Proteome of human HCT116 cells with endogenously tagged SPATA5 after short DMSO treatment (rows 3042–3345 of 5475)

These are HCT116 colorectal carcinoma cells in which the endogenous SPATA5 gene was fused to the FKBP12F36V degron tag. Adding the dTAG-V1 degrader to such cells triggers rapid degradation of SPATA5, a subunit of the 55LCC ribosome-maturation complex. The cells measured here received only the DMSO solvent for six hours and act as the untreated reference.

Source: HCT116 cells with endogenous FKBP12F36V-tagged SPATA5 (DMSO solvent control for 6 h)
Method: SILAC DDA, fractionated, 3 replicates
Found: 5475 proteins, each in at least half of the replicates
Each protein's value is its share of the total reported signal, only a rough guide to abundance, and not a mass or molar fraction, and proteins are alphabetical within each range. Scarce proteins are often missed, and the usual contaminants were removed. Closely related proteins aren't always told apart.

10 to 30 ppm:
AAR2, Protein AAR2 homolog
AARS2, Alanine--tRNA ligase, mitochondrial
AASDHPPT, L-aminoadipate-semialdehyde dehydrogenase-phosphopantetheinyl transferase
ACYP1, Acylphosphatase-1
ADGRE5, Adhesion G protein-coupled receptor E5
AIFM2, Ferroptosis suppressor protein 1
ANAPC1, Anaphase-promoting complex subunit 1
ANKFY1, Rabankyrin-5
ANKS1A, Ankyrin repeat and SAM domain-containing protein 1A
ANKZF1, tRNA endonuclease ANKZF1
ARMC6, Armadillo repeat-containing protein 6
ASCC1, Activating signal cointegrator 1 complex subunit 1
ATG3, Ubiquitin-like-conjugating enzyme ATG3
ATOX1, Copper transport protein ATOX1
ATP6V1D, V-type proton ATPase subunit D
BCAR1, Breast cancer anti-estrogen resistance protein 1
BCL10, B-cell lymphoma/leukemia 10
BIN3, Bridging integrator 3
BPTF, Nucleosome-remodeling factor subunit BPTF
BRCC3, Lys-63-specific deubiquitinase BRCC36
BRK1, Protein BRICK1
BUD31, Protein BUD31 homolog
C8orf33, UPF0488 protein C8orf33
C9orf78, Splicing factor C9orf78
CAMSAP3, Calmodulin-regulated spectrin-associated protein 3
CASP3, Caspase-3
CASP7, Caspase-7
CAV2, Caveolin-2
CCDC93, Coiled-coil domain-containing protein 93
CCND1, G1/S-specific cyclin-D1
CCS, Copper chaperone for superoxide dismutase
CD63, CD63 antigen
CD81, CD81 antigen
CDC123, Translation initiation factor eIF2 assembly protein
CDC16, Cell division cycle protein 16 homolog
CDIPT, CDP-diacylglycerol--inositol 3-phosphatidyltransferase
CDK7, Cyclin-dependent kinase 7
CETN2, Centrin-2
CHD8, Chromodomain-helicase-DNA-binding protein 8
CHUK, Inhibitor of nuclear factor kappa-B kinase subunit alpha
CLMN, Calmin
CLU, Clusterin
CMAS, N-acylneuraminate cytidylyltransferase
CMC2, COX assembly mitochondrial protein 2 homolog
CNBP, CCHC-type zinc finger nucleic acid binding protein
CNPY3, Protein canopy homolog 3
COA3, Cytochrome c oxidase assembly factor 3 homolog, mitochondrial
COA6, Cytochrome c oxidase assembly factor 6 homolog
COG5, Conserved oligomeric Golgi complex subunit 5
COQ8B, Atypical kinase COQ8B, mitochondrial
CSK, Tyrosine-protein kinase CSK
CTU2, Cytoplasmic tRNA 2-thiolation protein 2
CYP51A1, Lanosterol 14-alpha demethylase
DAP, Death-associated protein 1
DCTN3, Dynactin subunit 3
DERA, Deoxyribose-phosphate aldolase
DFFB, DNA fragmentation factor subunit beta
DHRS4, Dehydrogenase/reductase SDR family member 4
DNAH14, Dynein axonemal heavy chain 14
DNAJC2, DnaJ homolog subfamily C member 2
DNAJC5, DnaJ homolog subfamily C member 5
DNASE2, Deoxyribonuclease-2-alpha
DOCK6, Dedicator of cytokinesis protein 6
DPCD, Protein DPCD
DTD1, D-aminoacyl-tRNA deacylase 1
DUS2, tRNA-dihydrouridine(20) synthase [NAD(P)+]-like
DUSP23, Dual specificity protein phosphatase 23
DUSP3, Dual specificity protein phosphatase 3
DYNLL2, Dynein light chain 2, cytoplasmic
EFL1, Elongation factor-like GTPase 1
EIF1AD, Probable RNA-binding protein EIF1AD
ELMOD2, ELMO domain-containing protein 2
EMC7, Endoplasmic reticulum membrane protein complex subunit 7
ERCC3, General transcription and DNA repair factor IIH helicase/translocase subunit XPB
ERGIC2, Endoplasmic reticulum-Golgi intermediate compartment protein 2
EXOC2, Exocyst complex component 2
EXOC3, Exocyst complex component 3
EXOC5, Exocyst complex component 5
EXOSC1, Exosome complex component CSL4
EXOSC9, Exosome complex component RRP45
FAF1, FAS-associated factor 1
FAM107B, Protein FAM107B
FAM83F, Protein FAM83F
FAM91A1, Protein FAM91A1
FLOT1, Flotillin-1
FMR1, Fragile X messenger ribonucleoprotein 1
FOXK2, Forkhead box protein K2
GATB, Glutamyl-tRNA(Gln) amidotransferase subunit B, mitochondrial
GBA1, Lysosomal acid glucosylceramidase
GCC1, GRIP and coiled-coil domain-containing protein 1
GCLM, Glutamate--cysteine ligase regulatory subunit
GCSH, Glycine cleavage system H protein, mitochondrial
GDPGP1, GDP-D-glucose phosphorylase 1
GHITM, Growth hormone-inducible transmembrane protein
GLIPR2, Golgi-associated plant pathogenesis-related protein 1
GLYR1, Cytokine-like nuclear factor N-PAC
GM2A, Ganglioside GM2 activator
GNAI3, Guanine nucleotide-binding protein G(i) subunit alpha-3
GNG10, Guanine nucleotide-binding protein G(I)/G(S)/G(O) subunit gamma-10
GON7, EKC/KEOPS complex subunit GON7
GPX8, Probable glutathione peroxidase 8
GSDMD, Gasdermin-D
GSTT2B/GSTT2, Glutathione S-transferase theta-2B
GTF2H2C/GTF2H2, General transcription factor IIH subunit 2-like protein
GTF3C5, General transcription factor 3C polypeptide 5
GTPBP3, 5-taurinomethyluridine-[tRNA] synthase subunit GTPB3, mitochondrial
GUF1, Translation factor GUF1, mitochondrial
GYS1, Glycogen [starch] synthase, muscle
HDDC3, Guanosine-3',5'-bis(diphosphate) 3'-pyrophosphohydrolase MESH1
HIF1AN, Hypoxia-inducible factor 1-alpha inhibitor
HSBP1, Heat shock factor-binding protein 1
HSPBP1, Hsp70-binding protein 1
INPPL1, Phosphatidylinositol 3,4,5-trisphosphate 5-phosphatase 2
INTS5, Integrator complex subunit 5
IQGAP3, Ras GTPase-activating-like protein IQGAP3
IRAK4, Interleukin-1 receptor-associated kinase 4
IREB2, Iron-responsive element-binding protein 2
IRS1, Insulin receptor substrate 1
JUND, Transcription factor JunD
KLF5, Krueppel-like factor 5
KNOP1, Lysine-rich nucleolar protein 1
KSR1, Kinase suppressor of Ras 1
LTV1, Protein LTV1 homolog
MAGT1, Dolichyl-diphosphooligosaccharide--protein glycosyltransferase subunit MAGT1
MAL2, Protein MAL2
MAP4K3, Mitogen-activated protein kinase kinase kinase kinase 3
MAP4K4, Mitogen-activated protein kinase kinase kinase kinase 4
MAPK3, Mitogen-activated protein kinase 3
MBD2, Methyl-CpG-binding domain protein 2
MED14, Mediator of RNA polymerase II transcription subunit 14
MED24, Mediator of RNA polymerase II transcription subunit 24
MED27, Mediator of RNA polymerase II transcription subunit 27
MED8, Mediator of RNA polymerase II transcription subunit 8
METTL15, 12S rRNA N(4)-cytidine methyltransferase METTL15
METTL16, RNA N(6)-adenosine-methyltransferase METTL16
MGST3, Glutathione S-transferase 3, mitochondrial
MICA, MHC class I polypeptide-related sequence A
MLF2, Myeloid leukemia factor 2
MLXIPL, Carbohydrate-responsive element-binding protein
MORF4L1, Mortality factor 4-like protein 1
MPZL1, Myelin protein zero-like protein 1
MRM1, rRNA methyltransferase 1, mitochondrial
MROH1, Maestro heat-like repeat-containing protein family member 1
MRPL10, Large ribosomal subunit protein uL10m
MRPL2, Large ribosomal subunit protein uL2m
MRPL22, Large ribosomal subunit protein uL22m
MT-CO3, Cytochrome c oxidase subunit 3
MTARC1, Mitochondrial amidoxime-reducing component 1
MTCH1, Mitochondrial carrier homolog 1
MTERF3, Transcription termination factor 3, mitochondrial
MTHFS, 5-formyltetrahydrofolate cyclo-ligase
MTO1, 5-taurinomethyluridine-[tRNA] synthase subunit MTO1, mitochondrial
MYO5A, Unconventional myosin-Va
NCBP2, Nuclear cap-binding protein subunit 2
NDUFAF3, NADH dehydrogenase [ubiquinone] 1 alpha subcomplex assembly factor 3
NDUFB9, NADH dehydrogenase [ubiquinone] 1 beta subcomplex subunit 9
NDUFS7, NADH dehydrogenase [ubiquinone] iron-sulfur protein 7, mitochondrial
NECAP1, Adaptin ear-binding coat-associated protein 1
NOL8, Nucleolar protein 8
NSUN4, 5-cytosine rRNA methyltransferase NSUN4
NT5C3A, Cytosolic 5'-nucleotidase 3A
NUDCD2, NudC domain-containing protein 2
NUDCD3, NudC domain-containing protein 3
OTUD4, OTU domain-containing protein 4
PACS1, Phosphofurin acidic cluster sorting protein 1
PAWR, PRKC apoptosis WT1 regulator protein
PCCB, Propionyl-CoA carboxylase beta chain, mitochondrial
PDCL3, Phosducin-like protein 3
PDXP, Chronophin
PEF1, Peflin
PELO, Protein pelota homolog
PIH1D1, PIH1 domain-containing protein 1
PIN4, Peptidyl-prolyl cis-trans isomerase NIMA-interacting 4
PINX1, PIN2/TERF1-interacting telomerase inhibitor 1
PISD, Phosphatidylserine decarboxylase proenzyme, mitochondrial
PKN2, Serine/threonine-protein kinase N2
PLBD2, Putative phospholipase B-like 2
PLOD3, Multifunctional procollagen lysine hydroxylase and glycosyltransferase LH3
PNPLA2, Patatin-like phospholipase domain-containing protein 2
POLG, DNA polymerase subunit gamma-1
POLR1B, DNA-directed RNA polymerase I subunit RPA2
POM121, Nuclear envelope pore membrane protein POM 121
POMK, Protein O-mannose kinase
PPFIA3, Liprin-alpha-3
PPIC, Peptidyl-prolyl cis-trans isomerase C
PPP4C, Serine/threonine-protein phosphatase 4 catalytic subunit
PPP6R1, Serine/threonine-protein phosphatase 6 regulatory subunit 1
PRC1, Protein regulator of cytokinesis 1
PRIM1, DNA primase small subunit
PRIM2, DNA primase large subunit
PRPF38B, Pre-mRNA-splicing factor 38B
PRPSAP1, Phosphoribosyl pyrophosphate synthase-associated protein 1
PRRC2B, Protein PRRC2B
PSMF1, Proteasome inhibitor PI31 subunit
PSMG3, Proteasome assembly chaperone 3
PTGR2, Prostaglandin reductase 2
PUDP, Pseudouridine-5'-phosphatase
PUM2, Pumilio homolog 2
PVR, Poliovirus receptor
QRICH1, Transcriptional regulator QRICH1
QTRT2, Queuine tRNA-ribosyltransferase accessory subunit 2
RAB23, Ras-related protein Rab-23
RAB31, Ras-related protein Rab-31
RAB5B, Ras-related protein Rab-5B
RAB9A, Ras-related protein Rab-9A
RABEPK, Rab9 effector protein with kelch motifs
RAD23A, UV excision repair protein RAD23 homolog A
RANBP9, Ran-binding protein 9
RB1, Retinoblastoma-associated protein
RBBP5, Retinoblastoma-binding protein 5
RBM22, Pre-mRNA-splicing factor RBM22
RCOR1, REST corepressor 1
RDH14, Retinol dehydrogenase 14
REEP4, Receptor expression-enhancing protein 4
RER1, Protein RER1
REXO2, Oligoribonuclease, mitochondrial
RIC8A, Chaperone Ric-8A
RNASET2, Ribonuclease T2
RNF213, E3 ubiquitin-protein ligase RNF213
RNF214, RING finger protein 214
RP2, Protein XRP2
RPAP1, RNA polymerase II-associated protein 1
RPS10, Small ribosomal subunit protein eS10
RPS6KA3, Ribosomal protein S6 kinase alpha-3
RPTOR, Regulatory-associated protein of mTOR
RRP36, Ribosomal RNA processing protein 36 homolog
RSF1, Remodeling and spacing factor 1
RSL24D1, Probable ribosome biogenesis protein RLP24
RTKN, Rhotekin
RUFY1, RUN and FYVE domain-containing protein 1
SBNO1, Protein strawberry notch homolog 1
SCARB2, Lysosome membrane protein 2
SCYL1, N-terminal kinase-like protein
SDF2, Stromal cell-derived factor 2
SEC62, Translocation protein SEC62
SEH1L, Nucleoporin SEH1
SELENOI, Ethanolaminephosphotransferase 1
SGTB, Small glutamine-rich tetratricopeptide repeat-containing protein beta
SHOC2, Leucine-rich repeat protein SHOC-2
SLC25A19, Mitochondrial thiamine pyrophosphate carrier
SLC27A2, Long-chain fatty acid transport protein 2
SLC29A1, Equilibrative nucleoside transporter 1
SLC30A1, Proton-coupled zinc antiporter SLC30A1
SLC35E1, Solute carrier family 35 member E1
SLC38A10, Solute carrier family 38 member 10
SLMAP, Sarcolemmal membrane-associated protein
SMIM12, Small integral membrane protein 12
SMN1, Survival motor neuron protein
SMPDL3B, Acid sphingomyelinase-like phosphodiesterase 3b
SNAPIN, SNARE-associated protein Snapin
SPECC1, Cytospin-B
SREK1, Splicing regulatory glutamine/lysine-rich protein 1
SSH3, Protein phosphatase Slingshot homolog 3
STX10, Syntaxin-10
STX6, Syntaxin-6
SYNE1, Nesprin-1
TAF6, Transcription initiation factor TFIID subunit 6
TBC1D24, TBC1 domain family member 24
THEM6, Protein THEM6
THNSL1, Threonine synthase-like 1
THOC3, THO complex subunit 3
THYN1, Thymocyte nuclear protein 1
TIMELESS, Protein timeless homolog
TJP3, Tight junction protein ZO-3
TLN2, Talin-2
TM9SF4, Transmembrane 9 superfamily member 4
TMEM165, Putative divalent cation/proton antiporter TMEM165
TMEM41B, Transmembrane protein 41B
TMF1, TATA element modulatory factor
TNFRSF10A, Tumor necrosis factor receptor superfamily member 10A
TNFRSF10B, Tumor necrosis factor receptor superfamily member 10B
TOR1B, Torsin-1B
TPM1, Tropomyosin alpha-1 chain
TRIM32, E3 ubiquitin-protein ligase TRIM32
TRIP4, Activating signal cointegrator 1
TRMT1L, tRNA (guanine(27)-N(2))-dimethyltransferase
TSC22D1, TSC22 domain family protein 1
TSEN2, tRNA-splicing endonuclease subunit Sen2
TSPYL1, Testis-specific Y-encoded-like protein 1
TSSC4, U5 small nuclear ribonucleoprotein TSSC4
TTN, Titin
TUBGCP2, Gamma-tubulin complex component 2
UBE2Q1, Ubiquitin-conjugating enzyme E2 Q1
UBL5, Ubiquitin-like protein 5
UCK2, Uridine-cytidine kinase 2
UFSP2, Ufm1-specific protease 2
UHRF2, E3 ubiquitin-protein ligase UHRF2
UNC119B, Protein unc-119 homolog B
USP48, Ubiquitin carboxyl-terminal hydrolase 48
VPS33A, Vacuolar protein sorting-associated protein 33A
VPS33B, Vacuolar protein sorting-associated protein 33B
VPS45, Vacuolar protein sorting-associated protein 45
WAC, WW domain-containing adapter protein with coiled-coil
WASF2, Actin-binding protein WASF2
WASHC4, WASH complex subunit 4
WASHC5, WASH complex subunit 5
WDFY1, WD repeat and FYVE domain-containing protein 1
WDHD1, WD repeat and HMG-box DNA-binding protein 1
WDR5, WD repeat-containing protein 5
WIZ, WIZ zinc finger
YES1, Tyrosine-protein kinase Yes
YTHDC2, 3'-5' RNA helicase YTHDC2
ZNF185, Zinc finger protein 185
ZNRD2, Protein ZNRD2